# Plasma proteins in UM-HET3 mice given canagliflozin compared with control-diet mice

Genetically heterogeneous UM-HET3 mice were fed a diet containing canagliflozin, and their plasma was compared with that of age-matched mice on the control diet. Canagliflozin inhibits the kidney glucose transporter SGLT2, causing glucose to be lost in urine and lowering blood glucose peaks. It extends lifespan in male mice in intervention studies. Undepleted plasma was measured by label-free data-independent acquisition with micro-flow chromatography.

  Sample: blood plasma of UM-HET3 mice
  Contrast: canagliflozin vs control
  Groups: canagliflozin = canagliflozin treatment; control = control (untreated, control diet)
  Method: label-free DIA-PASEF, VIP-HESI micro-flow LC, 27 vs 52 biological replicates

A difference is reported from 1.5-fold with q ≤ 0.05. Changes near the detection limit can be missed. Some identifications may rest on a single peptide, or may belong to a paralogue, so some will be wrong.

Of 846 proteins compared, 1 was higher and none lower in “canagliflozin” than in “control”.

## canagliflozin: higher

| gene name | description | fold change | consistent replicates |
| --- | --- | --- | --- |
| Igfbp2 | Insulin-like growth factor-binding protein 2 | 1.7× | 27/27 |

Very few plasma proteins differ with canagliflozin. Insulin-like growth factor-binding protein 2 is higher, which fits lower insulin signalling, since IGFBP2 is typically raised when glucose and insulin are low.